## Zea mays ZEAMMB73_Zm00001d045451 – Transketolase 1

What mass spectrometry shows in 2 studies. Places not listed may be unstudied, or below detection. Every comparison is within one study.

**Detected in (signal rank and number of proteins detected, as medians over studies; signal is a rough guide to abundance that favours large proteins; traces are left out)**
- embryo	#490 of 1700 (1 study)
- callus	#460 of 1400 (1 study)

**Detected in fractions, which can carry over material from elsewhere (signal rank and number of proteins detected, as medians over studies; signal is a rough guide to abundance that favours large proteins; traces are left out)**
- leaf, depleted of abundant proteins	#8 of 2100 (1 study)

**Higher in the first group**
- callus induced from mature embryo (one month) vs mature embryo — callus induced in culture from mature zygotic embryos of maize Tuxpeño VS-535 vs mature zygotic embryos of maize Tuxpeño VS-535 — 2.4× (n=3)

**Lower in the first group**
- mature embryo vs immature embryo — mature zygotic embryos of maize Tuxpeño VS-535 vs immature zygotic embryos of maize Tuxpeño VS-535 — 2× (n=3)
- drought (10 days) vs well-watered, in inbred B73 — RuBisCO-depleted leaf extracts of maize inbred B73 — 1.9× (n=3)